# Mus musculus Commd5 – COMM domain-containing protein 5

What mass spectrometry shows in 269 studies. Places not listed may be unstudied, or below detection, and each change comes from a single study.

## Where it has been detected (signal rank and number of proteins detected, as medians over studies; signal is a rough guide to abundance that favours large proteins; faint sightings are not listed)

• bone marrow-derived macrophages (Mus musculus with Mycobacterium avium)	rank 990 of 2100 (1 study)
• peritoneal macrophages	rank 1800 of 6800 (1 study)
• cultured microglia	rank 1900 of 7000 (1 study)
• MIN6 cells	rank 2100 of 8300 (1 study)
• liver-recruited macrophages	rank 1700 of 4600 (1 study)
• alveolar macrophages	rank 1600 of 4000 (1 study)
• pancreatic cancer organoids	rank 1900 of 5100 (1 study)
• iKras PDAC cells	rank 1900 of 5100 (1 study)
• bone marrow-derived macrophages	rank 2100 of 6100 (9 studies, middle half 1400 to 2900)
• spinal cord stem cell cultures	rank 2600 of 7700 (1 study)
• splenic red pulp macrophages	rank 2400 of 6400 (1 study)
• pancreatic epithelial cells	rank 2200 of 5400 (1 study)
• immortalized macrophages	rank 2200 of 4900 (1 study)
• hypothalamus	rank 2500 of 6600 (4 studies, 2200 to 4200)
• embryo head	rank 2700 of 7400 (1 study)
• bEnd.3 cells	rank 2300 of 5300 (2 studies, 2200 to 2400)
• kidney tubules	rank 2400 of 6100 (2 studies, 2200 to 2700)
• BV-2 cells	rank 2500 of 6100 (4 studies, 1600 to 3500)
• mast cells	rank 2600 of 6600 (1 study)
• calvarial osteoblasts	rank 2300 of 4800 (1 study)
• hepatoma cells	rank 3000 of 8600 (1 study)
• preosteoclasts	rank 2400 of 5600 (1 study)
• gonadal adipose tissue	rank 2700 of 6400 (1 study)
• Hoxb8-derived macrophages	rank 2400 of 5100 (2 studies, 1900 to 2900)
• microglia	rank 2700 of 6300 (7 studies, 1600 to 3700)
• primary myoblasts	rank 2600 of 6000 (1 study)
• fibroblasts	rank 3000 of 7900 (1 study)
• lung adenocarcinoma cells	rank 2500 of 5500 (1 study)
• subcutaneous white adipose tissue	rank 2900 of 7100 (2 studies, 2300 to 3400)
• RAW264.7 cells (Mus musculus with Streptococcus suis)	rank 1800 of 2800 (1 study)
• visceral adipose tissue	rank 3200 of 8700 (1 study)
• B cells	rank 2900 of 6800 (2 studies, 2300 to 3400)
• lung tumor	rank 2600 of 5500 (1 study)
• subcutaneous adipose tissue	rank 3400 of 8700 (1 study)
• glomerulus	rank 2900 of 6300 (3 studies, 1800 to 4000)
• NIH-3T3 cells	rank 3000 of 6800 (1 study)
• C2C12 cells	rank 2900 of 6100 (2 studies, 2200 to 3600)
• kidney	rank 2900 of 5900 (17 studies, middle half 2600 to 3200)
• bone marrow inflammatory monocytes	rank 3100 of 6700 (1 study)
• Ba/F3 cells	rank 2900 of 5700 (1 study)
• lung fibroblasts	rank 3200 of 7100 (1 study)
• spinal cord macrophages	rank 3500 of 8400 (1 study)
• C2C12 myotubes	rank 2800 of 5300 (2 studies, 1500 to 4100)
• distal colon	rank 3000 of 6000 (1 study)
• BMA3.1A7 cells	rank 2900 of 5500 (1 study)
• embryonic fibroblasts	rank 3200 of 6700 (13 studies, middle half 2400 to 3900)
• bone marrow	rank 3400 of 7600 (2 studies, 2800 to 4000)
• ML-1 cells	rank 3300 of 7100 (1 study)
• liver	rank 3000 of 6000 (33 studies, middle half 2600 to 3800)
• proximal colon	rank 3000 of 5900 (1 study)
• immortalized bone marrow-derived macrophages	rank 2800 of 5100 (3 studies, 2100 to 3300)
• activated B cells	rank 3500 of 7800 (2 studies, 3400 to 3600)
• skin fibroblasts	rank 2900 of 5400 (1 study)
• AML12 cells	rank 2600 of 4100 (3 studies, 2100 to 2800)
• liver sinusoidal endothelial cells	rank 3300 of 6500 (1 study)
• glomeruli	rank 4000 of 9700 (1 study)
• hippocampus	rank 3200 of 6300 (14 studies, middle half 3000 to 3800)
• pancreatic islets	rank 3700 of 8400 (3 studies, 2900 to 5300)
• thalamus	rank 3800 of 8800 (1 study)
• macrophages	rank 3000 of 5500 (2 studies, 2600 to 3500)
• podocytes	rank 3500 of 7400 (1 study)
• Hepa 1-6 cells	rank 3600 of 7800 (1 study)
• lung	rank 3400 of 6600 (9 studies, middle half 3100 to 3900)
• quadriceps muscle	rank 2600 of 4000 (1 study)
• epididymal white adipose tissue	rank 3300 of 6200 (3 studies, 2100 to 3600)
• ileum	rank 3300 of 6100 (1 study)
• cortex	rank 3500 of 6700 (1 study)
• RAW264.7 cells	rank 3100 of 5300 (3 studies, 2200 to 3400)
• large intestine	rank 3700 of 7300 (1 study)
• marginal zone B cells	rank 3000 of 4900 (1 study)
• splenic marginal zone B cells	rank 3000 of 4900 (1 study)
• hippocampal neurons	rank 3700 of 7300 (2 studies, 3100 to 4300)
• dorsal root ganglion	rank 3900 of 7900 (3 studies, 3000 to 5100)
• embryonic cerebral cortex	rank 3400 of 6200 (2 studies, 2700 to 4200)
• spleen	rank 4000 of 8100 (7 studies, 2500 to 5900)
• spleen B cells	rank 3400 of 5900 (2 studies, 3200 to 3600)
• retina	rank 3600 of 6800 (2 studies, 3600 to 3700)
• brain	rank 3700 of 6800 (18 studies, middle half 3000 to 4300)
• heart	rank 3100 of 4700 (4 studies, 2300 to 3500)
• somites	rank 3900 of 7500 (1 study)
• peritoneal mast cells	rank 3100 of 4700 (1 study)
• peritoneal exudate cells	rank 3100 of 4700 (1 study)
• right atrium	rank 3300 of 5500 (2 studies, 2900 to 3800)
• brain endothelial cells	rank 3600 of 6400 (2 studies)
• colon	rank 4300 of 8800 (3 studies, 2300 to 5000)
• embryonic stem cells	rank 3900 of 7200 (7 studies, 2800 to 4300)
• cerebellum	rank 3800 of 6900 (3 studies, 3000 to 4800)
• Th17 cells	rank 3600 of 6000 (1 study)
• stomach	rank 4100 of 7700 (2 studies, 3200 to 4900)
• sciatic nerve	rank 3700 of 6400 (3 studies, 3000 to 3800)
• cancer-associated fibroblasts	rank 3500 of 5500 (1 study)
• CD4+ T cells	rank 3800 of 6600 (4 studies, 2800 to 5100)
• thymus	rank 4200 of 7900 (2 studies, 3600 to 4800)
• Neuro-2a cells	rank 4000 of 7200 (2 studies, 3500 to 4600)
• cerebral cortex	rank 3900 of 6900 (4 studies, 3000 to 4400)
• pancreas	rank 4100 of 7400 (2 studies, 3800 to 4400)
• CD8+ T cells	rank 4000 of 7100 (7 studies, 3000 to 4900)
• activated splenocytes	rank 3400 of 5000 (1 study)
• gonadal white adipocytes	rank 4200 of 7600 (1 study)
• pancreatic cancer cells	rank 4100 of 7100 (1 study)
• cytotoxic T cells	rank 4000 of 6800 (3 studies, 3700 to 4400)
• pericytes	rank 3400 of 5000 (1 study)
• paw skin	rank 4000 of 6900 (2 studies, 3700 to 4300)
• J774A.1 cells	rank 3700 of 5900 (1 study)
• neuroblastoma tumor	rank 4400 of 8200 (2 studies)
• striatum	rank 3500 of 5100 (3 studies, 3100 to 4200)
• pluripotent stem cells	rank 4100 of 7000 (1 study)
• midbrain	rank 3500 of 5100 (1 study)
• spinal cord neural stem cells	rank 3600 of 5400 (1 study)
• left ventricle	rank 3400 of 4900 (3 studies, 3200 to 3900)
• prefrontal cortex	rank 3900 of 6300 (2 studies, 3800 to 4000)
• nucleus accumbens	rank 3600 of 5400 (1 study)
• IMG microglial cells	rank 4300 of 7700 (2 studies, 4000 to 4700)
• cortical neurons	rank 4100 of 6900 (3 studies, 3200 to 5600)
• adipose tissue	rank 4000 of 6500 (1 study)
• thoracic aorta	rank 4400 of 7900 (1 study)
• Th2 cells	rank 4200 of 7200 (2 studies, 4000 to 4400)
• brown adipose tissue	rank 3900 of 6000 (5 studies, 1600 to 4200)
• ovary	rank 4100 of 6900 (2 studies, 3500 to 4700)
• LLC cells	rank 3700 of 5500 (1 study)
• primary neurons	rank 4800 of 9200 (1 study)
• anterior presomitic mesoderm	rank 4400 of 7500 (1 study)
• blood myeloid cells	rank 3900 of 6000 (1 study)
• testis	rank 4700 of 8600 (3 studies, 4500 to 5600)
• AML cells	rank 3800 of 5600 (1 study)
• γδT17 cells	rank 4000 of 6100 (1 study)
• B16 cells	rank 3900 of 5600 (1 study)
• intestine	rank 4600 of 7800 (2 studies, 4000 to 5300)
• posterior presomitic mesoderm	rank 4500 of 7400 (1 study)
• T cells	rank 4500 of 7400 (1 study)
• small intestine	rank 4100 of 6000 (2 studies, 3400 to 4800)
• blood progenitor cells	rank 4900 of 8300 (1 study)
• lymph node T cells	rank 4600 of 7000 (1 study)
• hepatocytes	rank 4800 of 7700 (2 studies, 4800 to 4900)
• intestinal epithelial cells	rank 4900 of 7300 (1 study)
• kidney glomerulus	rank 5500 of 8800 (1 study)

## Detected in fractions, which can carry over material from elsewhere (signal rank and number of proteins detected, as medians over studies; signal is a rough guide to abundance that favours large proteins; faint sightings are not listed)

• kidney, nuclear extract	rank 840 of 7200 (1 study)
• lung, nuclear extract	rank 1600 of 7400 (1 study)
• liver, nuclear extract	rank 1500 of 6500 (1 study)

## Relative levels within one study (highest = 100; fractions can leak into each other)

• fractions of neural stem cells: cytosol 100, whole 65, nucleus 17

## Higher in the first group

• mouse E14Tg2a embryonic stem cells; 2iL to serum/LIF for 1 day vs 2iL: 2.5× (n=3)
• mouse E14Tg2a embryonic stem cells; 2iL to serum/LIF for 3 days vs 2iL: 1.6× (n=3)
• mouse E14Tg2a embryonic stem cells; 2iL to serum/LIF for 7 days vs 2iL: 1.6× (n=3)
• medium conditioned for 24 h by gonadal white adipose tissue adipocytes from high-fat-diet-fed mice; medium from Atg7 knockout adipocytes vs medium from wild type adipocytes, both on high-fat diet: 1.8× (n=4)

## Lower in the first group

• primary B cells from mouse lymph nodes; activated vs naive: 1.6× (n=3)
• EpCAM+ colonic epithelial cells sorted from distal colon of C57BL/6 mice; wild-type C. rodentium-attached cells (6 dpi) vs uninfected: 2.1× (n=3)
• EpCAM+ colonic epithelial cells sorted from distal colon of C57BL/6 mice; CRM12 C. rodentium-attached cells (6 dpi) vs uninfected: 1.9× (n=3)
• immortalized mouse embryonic fibroblasts; Clpp knockout vs control, both with non-targeting siRNA: quantified only in control (n=3)
• immortalized mouse embryonic fibroblasts; Lonp1 siRNA knockdown (48 h) vs non-targeting siRNA: quantified only in control (n=3)
• mouse E14Tg2a embryonic stem cells; epiblast-like stem cells (72 h) vs 2iL ground state: quantified only in 2iL ground state (n=3)
• intestinal epithelial cells isolated from the colon of mice; wild-type Citrobacter rodentium infection vs uninfected: 1.4× (n=2)
• extracellular vesicles from J774 mouse macrophage cultures; Coxiella burnetii infection vs uninfected: 1.8×
• CD11b-positive microglia isolated from cerebrum of mice; APP NL-G-F knock-in vs wild type, 12 months old: 1.6× (n=3)
• sorted male germ cells from mouse testis; early pachytene vs zygotene spermatocytes: 2.4× (n=3)
• sorted male germ cells from mouse testis; early diplotene vs late pachytene spermatocytes: 2.3× (n=3)

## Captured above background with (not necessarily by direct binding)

• biotinylated proteins captured from hippocampal CA1 pyramidal neurons of mice; PSD95 intrabody-TurboID vs control TurboID, AppNL-G-F mice, 6 months: quantified only in APP 6m PSD95 (n=4)

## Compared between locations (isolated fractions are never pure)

• Mus musculus nuclear extract; kidney vs liver, ZT4: 2.3× higher (n=3)
• mouse neural stem cells; nucleus vs whole cell input: 3.7× lower (n=4)
• mouse neural stem cells; nucleus vs cytosol: 5.9× lower (n=4)